Proteasome subunit beta (A0A480LMY7) in Sus scrofa

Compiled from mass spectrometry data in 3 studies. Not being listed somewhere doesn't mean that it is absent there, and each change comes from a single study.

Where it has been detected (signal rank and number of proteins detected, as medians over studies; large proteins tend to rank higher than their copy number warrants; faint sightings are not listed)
- sperm	rank 420 of 1300 (1 study)
- heart	rank 700 of 1400 (1 study)
- small intestine submucosa	rank 720 of 1300 (1 study)